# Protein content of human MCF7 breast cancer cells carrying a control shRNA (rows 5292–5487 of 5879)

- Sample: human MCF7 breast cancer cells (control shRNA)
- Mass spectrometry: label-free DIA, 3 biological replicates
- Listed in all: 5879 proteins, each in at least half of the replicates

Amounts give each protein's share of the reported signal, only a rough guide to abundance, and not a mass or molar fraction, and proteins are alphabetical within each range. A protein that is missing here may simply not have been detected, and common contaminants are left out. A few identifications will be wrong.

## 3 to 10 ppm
ABHD14B (Putative protein-lysine deacylase ABHD14B) [Q96IU4]; ACD (Adrenocortical dysplasia protein homolog) [Q96AP0]; ACSS2 (Acetyl-coenzyme A synthetase, cytoplasmic) [Q9NR19]; ACTR5 (Actin-related protein 5) [Q9H9F9]; ADCK1 (AarF domain-containing protein kinase 1) [Q86TW2]; AGAP1 (Arf-GAP with GTPase, ANK repeat and PH domain-containing protein 1) [Q9UPQ3]; AGFG2 (Arf-GAP domain and FG repeat-containing protein 2) [O95081]; AGL (Glycogen debranching enzyme) [P35573]; AGPAT2 (1-acyl-sn-glycerol-3-phosphate acyltransferase beta) [O15120]; AKR1C2 (Aldo-keto reductase family 1 member C2) [P52895]; ALAS1 (5-aminolevulinate synthase, non-specific, mitochondrial) [P13196]; ALKBH1 (Nucleic acid dioxygenase ALKBH1) [Q13686]; APBB2 (Amyloid beta precursor protein binding family B member 2) [Q92870]; APTX (Aprataxin) [Q7Z2E3]; ARHGAP32 (Rho GTPase-activating protein 32) [A7KAX9]; ARHGEF11 (Rho guanine nucleotide exchange factor 11) [O15085]; ARHGEF18 (Rho guanine nucleotide exchange factor 18) [Q6ZSZ5]; ARID4B (AT-rich interactive domain-containing protein 4B) [Q4LE39]; ARNT (Aryl hydrocarbon receptor nuclear translocator) [P27540]; ATP4A (Potassium-transporting ATPase alpha chain 1) [P20648]; BRMS1L (Breast cancer metastasis-suppressor 1-like protein) [Q5PSV4]; C17orf75 (Protein Njmu-R1) [Q9HAS0]; C2orf76 (UPF0538 protein C2orf76) [Q3KRA6]; CARHSP1 (Calcium-regulated heat-stable protein 1) [Q9Y2V2]; CASP8AP2 (CASP8-associated protein 2) [Q9UKL3]; CBX2 (Chromobox protein homolog 2) [Q14781]; CDAN1 (Codanin-1) [Q8IWY9]; CDKN1B (Cyclin-dependent kinase inhibitor 1B) [P46527].
CEMIP2 (Cell surface hyaluronidase CEMIP2) [Q9UHN6]; CENPF (Centromere protein F) [P49454]; CEP350 (Centrosome-associated protein 350) [Q5VT06]; CHCHD7 (Coiled-coil-helix-coiled-coil-helix domain-containing protein 7) [Q9BUK0]; CLASRP (CLK4-associating serine/arginine rich protein) [Q8N2M8]; CLDN7 (Claudin-7) [O95471]; CRACDL (CRACD-like protein) [Q6NV74]; CRAMP1 (Protein cramped-like) [Q96RY5]; CRAT (Carnitine O-acetyltransferase) [P43155]; CUL5 (Cullin-5) [Q93034]; CUL7 (Cullin-7) [Q14999]; CYTH1 (Cytohesin-1) [Q15438]; DCAF11 (DDB1- and CUL4-associated factor 11) [Q8TEB1]; DCBLD2 (Discoidin, CUB and LCCL domain-containing protein 2) [Q96PD2]; DCP1B (mRNA-decapping enzyme 1B) [Q8IZD4]; DHX40 (Probable ATP-dependent RNA helicase DHX40) [Q8IX18]; DNAJC14 (DnaJ homolog subfamily C member 14) [Q6Y2X3]; DPY19L1 (Probable C-mannosyltransferase DPY19L1) [A0A1B0GW05]; DSN1 (Kinetochore-associated protein DSN1 homolog) [Q9H410]; DYRK1B (Dual specificity tyrosine-phosphorylation-regulated kinase 1B) [Q9Y463]; E2F3 (Transcription factor E2F3) [O00716]; EFCAB14 (EF-hand calcium-binding domain-containing protein 14) [O75071]; EFNB2 (Ephrin-B2) [P52799]; EGLN1 (Egl nine homolog 1) [Q9GZT9]; EIF2B5 (Translation initiation factor eIF2B subunit epsilon) [Q13144]; EIPR1 (EARP and GARP complex-interacting protein 1) [Q53HC9]; ELAPOR2 (Endosome/lysosome-associated apoptosis and autophagy regulator family member 2) [A8MWY0]; ELMO2 (Engulfment and cell motility protein 2) [Q96JJ3].
ELP4 (Elongator complex protein 4) [Q96EB1]; EPHA4 (Ephrin type-A receptor 4) [P54764]; ERCC2 (General transcription and DNA repair factor IIH helicase subunit XPD) [P18074]; EZH2 (Histone-lysine N-methyltransferase EZH2) [Q15910]; FAM234B (Protein FAM234B) [A2RU67]; FAM98C (Protein FAM98C) [Q17RN3]; FBH1 (F-box DNA helicase 1) [Q8NFZ0]; FBRSL1 (Fibrosin-1-like protein) [Q9HCM7]; FGD4 (FYVE, RhoGEF and PH domain-containing protein 4) [Q96M96]; FLYWCH1 (FLYWCH-type zinc finger-containing protein 1) [Q4VC44]; FOXO3 (Forkhead box protein O3) [O43524]; FTO (Alpha-ketoglutarate-dependent dioxygenase FTO) [Q9C0B1]; FURIN (Furin) [P09958]; GALNT10 (Polypeptide N-acetylgalactosaminyltransferase 10) [Q86SR1]; GATD1 (Glutamine amidotransferase-like class 1 domain-containing protein 1) [Q8NB37]; GCFC2 (Intron Large complex component GCFC2) [P16383]; GEMIN8 (Gem-associated protein 8) [Q9NWZ8]; GHDC (GH3 domain-containing protein) [Q8N2G8]; GLIPR2 (Golgi-associated plant pathogenesis-related protein 1) [Q9H4G4]; GLUD2 (Glutamate dehydrogenase 2, mitochondrial) [P49448]; GMIP (GEM-interacting protein) [Q9P107]; GPATCH11 (G patch domain-containing protein 11) [Q8N954]; GPATCH2 (G patch domain-containing protein 2) [Q9NW75]; GPRC5C (G-protein coupled receptor family C group 5 member C) [Q9NQ84]; GRHL1 (Grainyhead-like protein 1 homolog) [Q9NZI5]; HEXIM2 (Protein HEXIM2) [Q96MH2]; HGFAC (Hepatocyte growth factor activator serine protease) [Q04756]; HIRA (Protein HIRA) [P54198].
HOMER2 (Homer protein homolog 2) [Q9NSB8]; HOMEZ (Homeobox and leucine zipper protein Homez) [Q8IX15]; HSDL1 (Inactive hydroxysteroid dehydrogenase-like protein 1) [Q3SXM5]; IBTK (Inhibitor of Bruton tyrosine kinase) [Q9P2D0]; ICE2 (Little elongation complex subunit 2) [Q659A1]; INTS9 (Integrator complex subunit 9) [Q9NV88]; ISG20 (Interferon-stimulated gene 20 kDa protein) [Q96AZ6]; JAGN1 (Protein jagunal homolog 1) [Q8N5M9]; KLRG2 (Killer cell lectin-like receptor subfamily G member 2) [A4D1S0]; KMT2D (Histone-lysine N-methyltransferase 2D) [O14686]; KMT5A (N-lysine methyltransferase KMT5A) [Q9NQR1]; KMT5B (Histone-lysine N-methyltransferase KMT5B) [Q4FZB7]; L3HYPDH (Trans-3-hydroxy-L-proline dehydratase) [Q96EM0]; LPGAT1 (Acyl-CoA:lysophosphatidylglycerol acyltransferase 1) [Q92604]; LRP11 (Low-density lipoprotein receptor-related protein 11) [Q86VZ4]; LSM11 (U7 snRNA-associated Sm-like protein LSm11) [P83369]; MAGI1 (Membrane-associated guanylate kinase, WW and PDZ domain-containing protein 1) [Q96QZ7]; MAPK9 (Mitogen-activated protein kinase 9) [P45984]; MAPKAPK3 (MAP kinase-activated protein kinase 3) [Q16644]; MBD4 (Methyl-CpG-binding domain protein 4) [O95243]; MCUB (Calcium uniporter regulatory subunit MCUb, mitochondrial) [Q9NWR8]; MED22 (Mediator of RNA polymerase II transcription subunit 22) [Q15528]; MME (Neprilysin) [P08473]; MRM1 (rRNA methyltransferase 1, mitochondrial) [Q6IN84]; MSL3 (MSL complex subunit 3) [Q8N5Y2]; MTM1 (Myotubularin) [Q13496]; MTX3 (Metaxin-3) [Q5HYI7]; NCAPD3 (Condensin-2 complex subunit D3) [P42695].
NCOA6 (Nuclear receptor coactivator 6) [Q14686]; NDC80 (Kinetochore protein NDC80 homolog) [O14777]; NEK7 (Serine/threonine-protein kinase Nek7) [Q8TDX7]; NEURL4 (Neuralized-like protein 4) [Q96JN8]; NFX1 (Transcriptional repressor NF-X1) [Q12986]; NT5C2 (Cytosolic purine 5'-nucleotidase) [P49902]; NTMT1 (N-terminal Xaa-Pro-Lys N-methyltransferase 1) [Q9BV86]; NUBP1 (Cytosolic Fe-S cluster assembly factor NUBP1) [P53384]; ORC4 (Origin recognition complex subunit 4) [O43929]; PANK4 (4'-phosphopantetheine phosphatase) [Q9NVE7]; PARVA (Alpha-parvin) [Q9NVD7]; PCLAF (PCNA-associated factor) [Q15004]; PDRG1 (p53 and DNA damage-regulated protein 1) [Q9NUG6]; PEX13 (Peroxisomal membrane protein PEX13) [Q92968]; PEX14 (Peroxisomal membrane protein PEX14) [O75381]; PGAP6 (Post-GPI attachment to proteins factor 6) [Q9HCN3]; PIP4K2B (Phosphatidylinositol 5-phosphate 4-kinase type-2 beta) [P78356]; PPP1R37 (Protein phosphatase 1 regulatory subunit 37) [O75864]; PPP6R1 (Serine/threonine-protein phosphatase 6 regulatory subunit 1) [Q9UPN7]; PPP6R2 (Serine/threonine-protein phosphatase 6 regulatory subunit 2) [O75170]; PRKAB1 (5'-AMP-activated protein kinase subunit beta-1) [Q9Y478]; PTPA (Serine/threonine-protein phosphatase 2A activator) [Q15257]; PTPRE (Receptor-type tyrosine-protein phosphatase epsilon) [P23469]; RAB11FIP5 (Rab11 family-interacting protein 5) [Q9BXF6]; RARA (Retinoic acid receptor alpha) [P10276]; RASAL2 (Ras GTPase-activating protein nGAP) [Q9UJF2]; RC3H1 (Roquin-1) [Q5TC82]; REPS2 (RalBP1-associated Eps domain-containing protein 2) [Q8NFH8].
RETSAT (All-trans-retinol 13,14-reductase) [Q6NUM9]; RGPD5 (RANBP2-like and GRIP domain-containing protein 5/6) [Q99666]; RIPK1 (Receptor-interacting serine/threonine-protein kinase 1) [Q13546]; RLF (Zinc finger protein Rlf) [Q13129]; RMI1 (RecQ-mediated genome instability protein 1) [Q9H9A7]; RNF169 (E3 ubiquitin-protein ligase RNF169) [Q8NCN4]; RPTOR (Regulatory-associated protein of mTOR) [Q8N122]; S100P (Protein S100-P) [P25815]; SENP5 (Sentrin-specific protease 5) [Q96HI0]; SEPTIN10 (Septin-10) [Q9P0V9]; SETD1B (Histone-lysine N-methyltransferase SETD1B) [Q9UPS6]; SETX (Probable helicase senataxin) [Q7Z333]; SHROOM3 (Protein Shroom3) [Q8TF72]; SIPA1L3 (Signal-induced proliferation-associated 1-like protein 3) [O60292]; SMYD5 (Protein-lysine N-trimethyltransferase SMYD5) [Q6GMV2]; SNX7 (Sorting nexin-7) [Q9UNH6]; SNX9 (Sorting nexin-9) [Q9Y5X1]; SPHK2 (Sphingosine kinase 2) [Q9NRA0]; SRC (Proto-oncogene tyrosine-protein kinase Src) [P12931]; ST3GAL4 (CMP-N-acetylneuraminate-beta-galactosamide-alpha-2,3-sialyltransferase 4) [Q11206]; SUMF1 (Formylglycine-generating enzyme) [Q8NBK3]; SYT10 (Synaptotagmin-10) [Q6XYQ8]; TAB3 (TGF-beta-activated kinase 1 and MAP3K7-binding protein 3) [Q8N5C8]; TACC2 (Transforming acidic coiled-coil-containing protein 2) [O95359]; TANC1 (Protein TANC1) [Q9C0D5]; TBC1D13 (TBC1 domain family member 13) [Q9NVG8]; TFAP4 (Transcription factor AP-4) [Q01664]; THEM4 (Acyl-coenzyme A thioesterase THEM4) [Q5T1C6].
TMED3 (Transmembrane emp24 domain-containing protein 3) [Q9Y3Q3]; TMEM106B (Transmembrane protein 106B) [Q9NUM4]; TMX4 (Thioredoxin-related transmembrane protein 4) [Q9H1E5]; TOM1L1 (TOM1-like protein 1) [O75674]; TONSL (Tonsoku-like protein) [Q96HA7]; TRAM1 (Translocating chain-associated membrane protein 1) [Q15629]; TRIM27 (Zinc finger protein RFP) [P14373]; TSEN2 (tRNA-splicing endonuclease subunit Sen2) [Q8NCE0]; TSPYL4 (Testis-specific Y-encoded-like protein 4) [Q9UJ04]; TTC27 (Tetratricopeptide repeat protein 27) [Q6P3X3]; UBE4B (Ubiquitin conjugation factor E4 B) [O95155]; UBR2 (E3 ubiquitin-protein ligase UBR2) [Q8IWV8]; USP1 (Ubiquitin carboxyl-terminal hydrolase 1) [O94782]; USP47 (Ubiquitin carboxyl-terminal hydrolase 47) [Q96K76]; USP6NL (USP6 N-terminal-like protein) [Q92738]; VPS13A (Intermembrane lipid transfer protein VPS13A) [Q96RL7]; VPS13B (Intermembrane lipid transfer protein VPS13B) [Q7Z7G8]; VPS50 (Syndetin) [Q96JG6]; WRAP53 (Telomerase Cajal body protein 1) [Q9BUR4]; XRCC3 (DNA repair protein XRCC3) [O43542]; YPEL5 (Protein yippee-like 5) [P62699]; ZCCHC17 (Zinc finger CCHC domain-containing protein 17) [Q9NP64]; ZNF146 (Zinc finger protein OZF) [Q15072]; ZNF273 (Zinc finger protein 273) [Q14593]; ZNF407 (Zinc finger protein 407) [Q9C0G0]; ZNF574 (Zinc finger protein 574) [Q6ZN55]; ZNF746/ZNF783 (Zinc finger protein 746) [Q6NUN9]; ZNF83 (Alternative protein ZNF83) [L0R8M2].